Homo sapiens MAF1 Repressor of RNA polymerase III transcription MAF1 homolog [Q9H063]

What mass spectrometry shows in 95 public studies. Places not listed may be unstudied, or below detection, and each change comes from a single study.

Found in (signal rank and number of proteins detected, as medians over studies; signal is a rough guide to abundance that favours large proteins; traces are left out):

- cardiac organoids	rank 1700 of 6600 (1 study)
- telencephalic organoids	rank 2300 of 5900 (1 study)
- OCI-AML2 cells	rank 1900 of 2700 (1 study)
- iPSC-derived retinal pigment epithelium	rank 3200 of 7600 (1 study)
- DAOY cells	rank 3200 of 7000 (1 study)
- Merkel cell carcinoma xenograft tumor (Homo sapiens with Mus musculus)	rank 4200 of 11000 (1 study)
- cultured adipocytes	rank 3200 of 6000 (1 study)
- MCF7 cells	rank 4100 of 8600 (2 studies, 2800 to 5400)
- hESC-derived organoids	rank 3900 of 7200 (1 study)
- double-positive cells	rank 3500 of 5800 (1 study)
- neural progenitor cells	rank 3500 of 5700 (1 study)
- neurons	rank 3600 of 5800 (1 study)
- HEK293T cells	rank 4500 of 8100 (7 studies, 3500 to 5500)
- SCaBER cells	rank 3600 of 5400 (1 study)
- leukemic stem/progenitor cells	rank 4400 of 7800 (1 study)
- mobilized peripheral blood CD34+ cells	rank 4500 of 8300 (1 study)
- K029A cells	rank 4000 of 6300 (1 study)
- melanoma cells	rank 4400 of 7400 (1 study)
- HEK293 cells	rank 4400 of 7100 (4 studies, 3600 to 5500)
- Jurkat cells	rank 4700 of 7600 (2 studies, 4600 to 4800)
- U2OS cells	rank 4600 of 7500 (2 studies, 4200 to 5100)
- PC-3 cells	rank 4700 of 7500 (4 studies, 3900 to 5900)
- LP-1 cells	rank 4900 of 8100 (1 study)
- lung adenocarcinoma cells	rank 4600 of 7100 (2 studies, 3800 to 5400)
- lymphoma cell lines	rank 5200 of 9100 (1 study)
- IMR-90 cells	rank 5100 of 8500 (1 study)
- A673 cells	rank 4400 of 6300 (1 study)
- medulloblastoma	rank 4800 of 7200 (1 study)
- embryoid bodies	rank 5400 of 9000 (1 study)
- K562 cells	rank 5200 of 8100 (2 studies, 4800 to 5500)
- T-REx-293 cells	rank 5600 of 8900 (1 study)
- OPM-2 cells	rank 5400 of 8100 (1 study)
- colorectal tumor	rank 6000 of 10000 (1 study)
- A549 cells	rank 5400 of 8100 (2 studies, 5200 to 5700)
- SH-SY5Y cells	rank 5900 of 9400 (3 studies, 5500 to 6400)
- HAP1 cells	rank 5400 of 7800 (2 studies, 4900 to 5900)
- HepG2 cells	rank 5500 of 7800 (3 studies, 4200 to 5900)
- embryonic stem cells	rank 5900 of 9000 (1 study)
- JJN-3 cells	rank 5700 of 8400 (1 study)
- SW1463 cells	rank 5900 of 8600 (1 study)
- NCI-H660 cells	rank 6300 of 9500 (1 study)
- induced pluripotent stem cells	rank 6700 of 9600 (1 study)

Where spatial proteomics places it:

- proteasome	A549 cells
- cytosol, including cytoskeleton	HCC827 cells
- cytosol	HEK293 cells

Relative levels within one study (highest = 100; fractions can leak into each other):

- HCC1419 cells 100, T47D cells 47, MCF7 cells 42, HCC1143 cells 42, down to CAL-51 cells 22

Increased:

- human 22Rv1 prostate cancer cells vs human RWPE-1 benign prostate epithelial cells; 22Rv1 prostate cancer cells vs benign RWPE-1 cells, both in MEM: 1.9-fold (n=3)
- cultured human cells (FamC set); Torin vs DMSO: 1.7-fold (n=4)
- secreted proteins in conditioned medium of cultured human cells; STM METTL3 inhibitor vs DMSO: 2.8-fold (n=4)
- human DU145 prostate cancer cells; menadione vs untreated: 2.4-fold (n=4)
- human HCCLM3 hepatocellular carcinoma cells; TGFB1 (10 ng/mL, 48 h) vs untreated: 2.4-fold (n=3)
- human HCT116 cells with auxin-inducible degron-tagged UPF1; auxin-induced UPF1 depletion (18 h) vs DMSO: 1.6-fold (n=5)
- human HEK293T cells; cysteine-free medium vs complete medium (24 h): 1.6-fold (n=4)
- human HEK293T cells; 10-fold excess cysteine vs complete medium (24 h): 1.7-fold (n=4)
- human HEK293T cells; MG132 vs DMSO in complete medium: 1.6-fold (n=4)
- proliferative early-passage human IMR90 lung fibroblasts; Inflachromene (5 days) vs untreated: quantified only in Inflachromene (n=3)
- human iPSC-derived cells carrying doxycycline-inducible NGN2, cultured feeder-free; day 14 of neuronal induction vs undifferentiated iPSCs: 1.5-fold (n=3)
- human LNCaP prostate cancer cells vs human RWPE-1 benign prostate epithelial cells; LNCaP prostate cancer cells vs benign RWPE-1 cells, both in MEM: 1.7-fold (n=3)
- hSYN1::dTomato-positive cells FACS-sorted from telencephalic organoids grown from human H9 dual reporter stem cells; day 120 vs day 40 in hSYN1::dTomato+ neurons: 1.3-fold (n=3)
- human OCI-Ly8 diffuse large B cell lymphoma cells; DOT1L inhibitor plus EZH2 inhibitor vs DMSO: 1.6-fold (n=4)
- human PC3 prostate cancer cells vs human RWPE-1 benign prostate epithelial cells; PC3 prostate cancer cells vs benign RWPE-1 cells, both in MEM: 1.9-fold (n=3)

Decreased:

- human A375 melanoma cells; riboflavin-deficient vs 1 µM riboflavin medium, 144 h: 2.1-fold (n=5)
- human A549 cells; influenza A virus infection (18 h) vs mock: 5.2-fold (n=3)
- primary B cells isolated from human peripheral blood and cultured; EBV infection (2 days) vs uninfected: 1.3-fold (n=3)
- primary B cells isolated from human peripheral blood and cultured; EBV infection (4 days) vs uninfected: 1.7-fold (n=3)
- primary B cells isolated from human peripheral blood and cultured; EBV infection (7 days) vs uninfected: 1.8-fold (n=3)
- primary B cells isolated from human peripheral blood and cultured; EBV infection (14 days) vs uninfected: 2-fold (n=3)
- primary B cells isolated from human peripheral blood and cultured; EBV infection (28 days) vs uninfected: 2.1-fold (n=3)
- human EW-7 Ewing sarcoma cells with doxycycline-inducible EWSR1-FLI1 shRNA; doxycycline-induced EWSR1-FLI1 knockdown vs untreated: 3-fold (n=3)
- human HCT116 cells; indisulam (24 h) vs DMSO: 2.2-fold (n=6)
- human HEK293 cells; cycloheximide (100 µg/ml, 24 h) vs DMSO: 1.3-fold (n=3)
- human HEK293T cells; chronic heat stress 39 °C for 4 days vs 37 °C, wild type: 1.6-fold (n=3)
- human hiPSC-derived Ngn2-induced neurons vs human hiPSCs; Ngn2-induced neurons (18 days) vs hiPSCs: 6-fold (n=2)
- human MCF7 breast cancer cells; tamoxifen-resistant (TAMR) vs parental, both serum-starved and unstimulated: 1.5-fold (n=3)
- human pancreatic ductal adenocarcinoma cells; sotorasib (5 days) vs DMSO: 1.7-fold (n=3)
- human PaTu-8902 pancreatic cancer cells; 500 nM brequinar (7 days) vs DMSO: 1.4-fold (n=3)
- human PaTu-8902 pancreatic cancer cells; 5 uM brequinar (7 days) vs DMSO: 2.1-fold (n=3)
- in vitro differentiated human SGBS adipocytes; 10 µM TCBPS vs DMSO (8 days): 1.5-fold (n=4)
- human SH-SY5Y neuroblastoma cells; FT671 vs DMSO, undifferentiated: 1.7-fold (n=3)
- human SK-N-BE2 neuroblastoma cells; VZV infection (22 h) vs uninfected: quantified only in uninfected (n=4)
- PMA-differentiated human THP-1 macrophages; MVA infection (12 h) vs mock-infected (12 h): 1.8-fold (n=2)
- PMA-differentiated human THP-1 macrophages; MVA infection with cytosine arabinoside (12 h) vs mock-infected (12 h): 2.3-fold (n=2)
- human U937 promonocytic cells; DON vs untreated: 1.9-fold (n=3)
- human U937 promonocytic cells; DON plus prostratin vs untreated: 1.7-fold (n=3)

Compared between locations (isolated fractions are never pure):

- Homo sapiens CD4+ T cells; nucleus vs cytosol, resting cells: 2.9-fold lower (n=3)
- Homo sapiens CD4+ T cells; membrane/organelle fraction vs cytosol, resting cells: 1.8-fold lower (n=3)

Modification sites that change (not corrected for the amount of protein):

- S214 phosphorylation (Q9H063): human MIA PaCa-2 pancreatic cancer cells; MRTX1257 (24 h) vs DMSO: 1.3-fold higher (n=4)
- S68 phosphorylation (Q9H063): human cardiac myocytes (HCM) in culture; 10% serum (10 min) vs untreated: 3.9-fold lower (n=4)
- S68 phosphorylation (Q9H063): human DLD-1 cells; 10% serum (10 min) vs untreated: 1.9-fold lower (n=4)
- S68 phosphorylation (Q9H063): human HaCaT cells; 10% serum (10 min) vs untreated: 2.1-fold lower (n=4)
- S70 phosphorylation (Q9H063): differentiated human SGBS adipocytes at day 12 vs human SGBS preadipocytes; differentiated adipocytes (solvent) vs preadipocytes: quantified only in solvent (n=4)
- S75 phosphorylation (Q9H063): human 5637 bladder cancer cells; hypoxia and glucose deprivation vs normoxia and glucose-replete: quantified only in 5637 normoxia (n=3)
- S75 phosphorylation (Q9H063): human A549 cells; HBSS starvation (1 h) vs fed DMEM: 4.2-fold lower (n=6)
- S75 phosphorylation (Q9H063): human A549 cells; rapamycin (1 h) vs untreated in DMEM: 14-fold lower (n=6)
- S75 phosphorylation (Q9H063): human ACHN kidney cancer cells with RICTOR shRNA vs human ACHN kidney cancer cells with scrambled shRNA; RICTOR shRNA vs scrambled shRNA, both after ionizing irradiation: 2.3-fold higher (n=4)
- S75 phosphorylation (Q9H063): human BL-2 Burkitt lymphoma cells; rapamycin vs DMSO, both with anti-IgM: 4-fold lower (n=2)
- S75 phosphorylation (Q9H063): FACS-sorted erythroid cells from in vitro differentiation of human CD34+ hematopoietic stem and progenitor cells; orthochromatic stage vs polychromatophilic stage: 2.9-fold higher (n=4)
- S75 phosphorylation (Q9H063): human NCI-H358 lung cancer cells; MRTX1257 (72 h) vs DMSO: 1.7-fold higher (n=4)
- S75 phosphorylation (Q9H063): human OE19 oesophageal adenocarcinoma cells; lapatinib (24 h) vs DMSO: 2.3-fold lower (n=3)
- S75 phosphorylation (Q9H063): human PANC-1 pancreatic carcinoma cells; vvDD-IL2 vaccinia virus infection vs mock: 1.4-fold lower (n=4)
- S75 phosphorylation (Q9H063): human PC-3 prostate cancer cells, serum-starved overnight; clustered ephrin-A1-Fc (20 min) vs Fc control: 3-fold lower (n=4)
- S75 phosphorylation (Q9H063): differentiated human SGBS adipocytes at day 12; 2 µM rosiglitazone vs solvent control: 1.9-fold lower (n=4)
- S75 phosphorylation (Q9H063): human SH-SY5Y neuroblastoma cells, serum-starved for 4 h; insulin (10 nM, 15 min) vs unstimulated: 3.2-fold higher (n=5)
- S75 phosphorylation (Q9H063): human SH-SY5Y neuroblastoma cells, serum-starved for 4 h; IGF-1 (10 nM, 15 min) vs unstimulated: 2.6-fold higher (n=6)
- S75 phosphorylation (Q9H063): human SH-SY5Y neuroblastoma cells, serum-starved for 4 h; 1Ins analog (10 nM, 15 min) vs unstimulated: 2.4-fold higher (n=6)
- S75 phosphorylation (Q9H063): human skin-derived mast cells cultured from skin; SCF (8 min) vs untreated: quantified only in SCF 8 min (n=3)
- S75 phosphorylation (Q9H063): human skin-derived mast cells cultured from skin; SCF (30 min) vs untreated: quantified only in SCF 30 min (n=3)
- S75 phosphorylation (Q9H063): human skin-derived mast cells cultured from foreskin tissue; SCF (8 min) vs untreated: quantified only in SCF 8 min (n=3)
- S75 phosphorylation (Q9H063): human skin-derived mast cells cultured from foreskin tissue; SCF (30 min) vs untreated: quantified only in SCF 30 min (n=3)
- S75 phosphorylation (Q9H063): human SW837 colorectal cancer cells; MRTX1257 (24 h) vs DMSO: 1.5-fold lower (n=4)
- S75 phosphorylation (Q9H063): human SW837 colorectal cancer cells; MRTX1257 (72 h) vs DMSO: 1.6-fold lower (n=4)
- S75 phosphorylation (Q9H063): human WTC11 induced pluripotent stem cells in pluripotency medium; hypertonic shock for 5 min vs untreated control: 3.2-fold lower (n=4)
- T64 phosphorylation (Q9H063): human ML-1 cells; 10% serum (10 min) vs untreated: 14-fold higher (n=4)